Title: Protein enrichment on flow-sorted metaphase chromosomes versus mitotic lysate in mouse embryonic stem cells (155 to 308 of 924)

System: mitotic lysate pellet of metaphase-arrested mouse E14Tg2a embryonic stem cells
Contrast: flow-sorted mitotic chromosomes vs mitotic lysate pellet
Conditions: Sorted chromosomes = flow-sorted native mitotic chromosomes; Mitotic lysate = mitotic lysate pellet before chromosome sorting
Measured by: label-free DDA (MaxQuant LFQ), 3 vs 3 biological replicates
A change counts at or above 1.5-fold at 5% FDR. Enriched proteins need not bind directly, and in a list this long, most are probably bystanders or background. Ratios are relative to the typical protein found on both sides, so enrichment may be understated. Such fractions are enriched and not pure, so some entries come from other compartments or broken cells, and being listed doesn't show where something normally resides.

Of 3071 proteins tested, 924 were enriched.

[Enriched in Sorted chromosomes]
Mta2: 5.3-fold, 3/3 agree; Nol10: 5.3-fold, 3/3 agree; Nat10: 5.3-fold, 3/3 agree; Jmjd1c: 5.3-fold, 3/3 agree; Cdyl2: 5.2-fold, 3/3 agree; Kntc1: 5.2-fold, 3/3 agree; H1-1: 5.2-fold, 3/3 agree; Smarcb1: 5.2-fold, 3/3 agree; Dnmt3a: 5.2-fold, 3/3 agree; Orc4: 5.2-fold, 3/3 agree; Ngdn: 5.2-fold, 3/3 agree; Cenph: 5.2-fold, 3/3 agree; Zmym4: 5.2-fold, 3/3 agree; Parp2: 5.2-fold, 3/3 agree; Utp11: 5.2-fold, 3/3 agree; H1-2: 5.2-fold, 3/3 agree; Cenpu: 5.2-fold, 3/3 agree; Hmmr: 5.2-fold, 3/3 agree; Jund: 5.2-fold, 3/3 agree; Wdr43: 5.2-fold, 3/3 agree; Utp14a: 5.1-fold, 3/3 agree; Aurkb: 5.1-fold, 3/3 agree; Slain2: 5.1-fold, 3/3 agree; Utp15: 5.1-fold, 3/3 agree; Nol6: 5.1-fold, 3/3 agree; Rif1: 5.1-fold, 3/3 agree; Utp20: 5.1-fold, 3/3 agree; Ncapg2: 5.1-fold, 3/3 agree; Nipbl: 5.1-fold, 3/3 agree.
Tbl3: 5.1-fold, 3/3 agree; LRWD1: 5.1-fold, 3/3 agree; Mta3: 5.1-fold, 3/3 agree; Smc2: 5.1-fold, 3/3 agree; Ehmt2: 5-fold, 3/3 agree; Tasor2: 5-fold, 3/3 agree; Nsl1: 5-fold, 3/3 agree; Prc1: 5-fold, 3/3 agree; Tcof1: 5-fold, 3/3 agree; Utp3: 5-fold, 3/3 agree; Ccdc86: 5-fold, 3/3 agree; Cenpt: 5-fold, 3/3 agree; Brd2: 5-fold, 3/3 agree; Imp4: 5-fold, 3/3 agree; Dsn1: 5-fold, 3/3 agree; Wdr46: 5-fold, 3/3 agree; Pno1: 5-fold, 3/3 agree; Maff: 5-fold, 3/3 agree; Eif6: 4.9-fold, 3/3 agree; Sgo2a: 4.9-fold, 3/3 agree; Brd9: 4.9-fold, 3/3 agree; Chd9: 4.9-fold, 3/3 agree; Mphosph8: 4.9-fold, 3/3 agree; Nfrkb: 4.9-fold, 3/3 agree; Brd8: 4.9-fold, 3/3 agree; Tfeb: 4.8-fold, 3/3 agree; Q5XFZ0 (UPF0711 protein C18orf21 homolog): 4.8-fold, 3/3 agree; Gtf2f2: 4.8-fold, 3/3 agree; Dnttip2: 4.8-fold, 3/3 agree.
Rpf1: 4.8-fold, 3/3 agree; Ncapd3: 4.7-fold, 3/3 agree; Pdcd11: 4.7-fold, 3/3 agree; Kmt2a: 4.7-fold, 3/3 agree; Wdr74: 4.7-fold, 3/3 agree; Junb: 4.7-fold, 3/3 agree; Cdca7: 4.7-fold, 3/3 agree; Nol11: 4.7-fold, 3/3 agree; Twnk: 4.7-fold, 3/3 agree; Rrp15: 4.7-fold, 3/3 agree; Dcaf13: 4.7-fold, 3/3 agree; Dpf2: 4.7-fold, 3/3 agree; Hdac2: 4.7-fold, 3/3 agree; Mdc1: 4.6-fold, 3/3 agree; Jade1: 4.6-fold, 3/3 agree; Spats2: 4.6-fold, 3/3 agree; Ddx47: 4.6-fold, 3/3 agree; Rreb1: 4.5-fold, 3/3 agree; Kmt2b: 4.5-fold, 3/3 agree; Nip7: 4.5-fold, 3/3 agree; Dpy30: 4.5-fold, 3/3 agree; Hdac1: 4.5-fold, 3/3 agree; Pds5b: 4.5-fold, 3/3 agree; Pum3: 4.5-fold, 3/3 agree; Znf518b: 4.5-fold, 3/3 agree; Surf6: 4.5-fold, 3/3 agree; Ahctf1: 4.5-fold, 3/3 agree; Rpf2: 4.5-fold, 3/3 agree; Nsd2: 4.4-fold, 3/3 agree.
Dmap1: 4.4-fold, 3/3 agree; Nsd1: 4.4-fold, 3/3 agree; Kdm2b: 4.4-fold, 3/3 agree; Fbxo28: 4.4-fold, 3/3 agree; Actl6a: 4.4-fold, 3/3 agree; Dlgap5: 4.4-fold, 3/3 agree; Suv39h1: 4.4-fold, 3/3 agree; Nol7: 4.4-fold, 3/3 agree; Mrgbp: 4.4-fold, 3/3 agree; Dhrs4: 4.4-fold, 3/3 agree; Mga: 4.4-fold, 3/3 agree; Wdr76: 4.4-fold, 3/3 agree; Pwwp3a: 4.4-fold, 3/3 agree; Ino80: 4.3-fold, 3/3 agree; Actr5: 4.3-fold, 3/3 agree; Atad5: 4.3-fold, 3/3 agree; Rrp9: 4.3-fold, 3/3 agree; Morf4l2: 4.3-fold, 3/3 agree; Ezh2: 4.3-fold, 3/3 agree; Chd2: 4.3-fold, 3/3 agree; Cenpk: 4.3-fold, 3/3 agree; Ppm1d: 4.3-fold, 3/3 agree; Ino80b: 4.3-fold, 3/3 agree; Rcl1: 4.2-fold, 3/3 agree; Gpatch4: 4.2-fold, 3/3 agree; Foxk2: 4.2-fold, 3/3 agree; D8Ertd738e: 4.2-fold, 3/3 agree; Cic: 4.2-fold, 3/3 agree; Ddx27: 4.2-fold, 3/3 agree.
Xpc: 4.2-fold, 3/3 agree; Bop1: 4.2-fold, 3/3 agree; Znf512: 4.2-fold, 3/3 agree; Znf280c: 4.2-fold, 3/3 agree; Polr1g: 4.2-fold, 3/3 agree; Znf865: 4.1-fold, 3/3 agree; Ep400: 4.1-fold, 3/3 agree; Pmf1: 4.1-fold, 3/3 agree; Ckap2l: 4.1-fold, 3/3 agree; Dtl: 4.1-fold, 3/3 agree; Nifk: 4.1-fold, 3/3 agree; Zdbf2: 4.1-fold, 3/3 agree; Q9D937 (Uncharacterized protein C11orf98 homolog): 4.1-fold, 3/3 agree; H1-5: 4.1-fold, 3/3 agree; Gtpbp4: 4.1-fold, 3/3 agree; Ppan: 4.1-fold, 3/3 agree; Bysl: 4.1-fold, 3/3 agree; Mterf1a/Mterf1b: 4.1-fold, 3/3 agree; Mis18a: 4.1-fold, 3/3 agree; Rbbp4: 4.1-fold, 3/3 agree; Tet1: 4.1-fold, 3/3 agree; Fam32a: 4.1-fold, 3/3 agree; Snu13: 4-fold, 3/3 agree; Cul4a: 4-fold, 3/3 agree; Ftsj3: 4-fold, 3/3 agree; Ddx18: 4-fold, 3/3 agree; Rsl24d1: 4-fold, 3/3 agree; Rpl36a: 4-fold, 3/3 agree; Morc2a: 4-fold, 3/3 agree.
Ticrr: 4-fold, 3/3 agree; Ss18: 4-fold, 3/3 agree; Rps26: 4-fold, 3/3 agree; Cbx1: 3.9-fold, 3/3 agree; Nop16: 3.9-fold, 3/3 agree; Tasor: 3.9-fold, 3/3 agree; Rrs1: 3.9-fold, 3/3 agree; H1-4: 3.9-fold, 3/3 agree; Noc4l: 3.9-fold, 3/3 agree.